== Homo sapiens NR4A3 – Nuclear receptor subfamily 4 group A member 3 [Q92570] ==

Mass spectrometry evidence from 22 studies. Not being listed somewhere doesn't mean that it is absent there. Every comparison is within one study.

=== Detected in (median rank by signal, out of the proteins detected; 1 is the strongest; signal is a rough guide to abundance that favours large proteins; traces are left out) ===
monocyte-derived mature dendritic cells; rank 1200 of 3900 (1 study)
mature monocyte-derived dendritic cells (Homo sapiens with human herpesvirus 2); rank 1200 of 3800 (1 study)
monocyte-derived mature dendritic cells (Homo sapiens with Human alphaherpesvirus 2); rank 1200 of 3900 (1 study)
monocyte-derived mature dendritic cells (Homo sapiens with Human alphaherpesvirus 1); rank 1200 of 3900 (1 study)
mature monocyte-derived dendritic cells; rank 1200 of 3800 (1 study)
mature monocyte-derived dendritic cells (Homo sapiens with human herpesvirus 1); rank 1400 of 3800 (1 study)
K029A cells; rank 2600 of 6600 (1 study)
NCI-H1568 cells; rank 3900 of 7200 (1 study)
MEL202 R625G-DEG cells; rank 4200 of 7900 (1 study)
cervical squamous cell carcinoma cells; rank 3900 of 6300 (1 study)
fibroblasts (Homo sapiens with Human betaherpesvirus 5); rank 4200 of 6900 (1 study)
fibroblasts; rank 4600 of 6800 (1 study)
hippocampal graft (Homo sapiens with Mus musculus); rank 5100 of 7600 (1 study)
lymphoma cell lines; rank 6200 of 9100 (1 study)
SK-MEL-28 cells; rank 7400 of 11000 (1 study)

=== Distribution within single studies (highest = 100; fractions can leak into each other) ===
HCC1937 cells 100, SK-BR-3 cells 89, LCC2 cells 44, BT-549 cells 43, down to HCC1954 cells 20
G-361 cells 100, RPMI-7951 cells 88, SH-4 cells 63, SK-MEL-3 cells 40, down to SK-MEL-1 cells 37
TMD5 cells 100, Kasumi-9 cells 57, COG-LL-332h cells 21, HPB-ALL cells 21, down to KARPAS-45 cells 10

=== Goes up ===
24 h after BCR stimulation vs before stimulation, in primary chronic lymphocytic leukemia B cells from peripheral blood of patients, cultured ex vivo: quantified only in 24 h (n=6)
96 h after BCR stimulation vs before stimulation, in primary chronic lymphocytic leukemia B cells from peripheral blood of patients, cultured ex vivo: quantified only in 96 h (n=6)
everolimus vs DMSO, in CT5-3hTERT cancer-associated fibroblast spheroids: 3.3x (n=3)
omipalisib vs DMSO, in CT5-3hTERT cancer-associated fibroblast spheroids: 4.7x (n=3)
Sendai virus (6 h) vs uninfected, in human fibroblast cells: 1.4x (n=2)
Sendai virus (8 h) vs uninfected, in human fibroblast cells: 2.4x (n=2)
HSV-1 infection 48 h vs 0 h, in human gingival fibroblasts cultured in vitro: 6.2x (n=3)
stimulation (anti-CD3/CD28, IL-12, IL-18, 18 h) vs IL-2 only, in IL-2 expanded human MAIT cells isolated from blood and cultured: 2.6x (n=4)
palbociclib 6 days vs 2 days, in human RPE1 cells arrested in G1 with palbociclib: 1.3x (n=3)
palbociclib alone (enlarged) vs palbociclib plus Torin1 for 6 days, in human RPE1 cells arrested in G1 with palbociclib: 1.5x (n=3)
day 60 vs day 40, in intact dorsal forebrain-enriched telencephalic organoids grown from human H9 embryonic stem cells: 1.5x (n=3)
day 90 vs day 60, in intact dorsal forebrain-enriched telencephalic organoids grown from human H9 embryonic stem cells: 1.6x (n=3)

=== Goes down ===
EBV infection (4 days) vs uninfected, in primary B cells isolated from human peripheral blood and cultured: 2.2x (n=3)
EBV infection (7 days) vs uninfected, in primary B cells isolated from human peripheral blood and cultured: 2.6x (n=3)
EBV infection (14 days) vs uninfected, in primary B cells isolated from human peripheral blood and cultured: 3x (n=3)
EBV infection (28 days) vs uninfected, in primary B cells isolated from human peripheral blood and cultured: 4.8x (n=3)
chronic BRAF-inhibitor resistant vs parental, both DMSO-treated, in human K029A melanoma cells: 18x (n=3)
CAF-induced MDSC vs immature dendritic cells, in monocyte-derived myeloid cells from healthy human blood donors: quantified only in Immature DC (n=3)

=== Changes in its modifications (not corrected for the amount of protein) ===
S380 phosphorylation (Q92570): 10% serum (10 min) vs untreated, in human cardiac myocytes (HCM) in culture: 35x lower (n=4)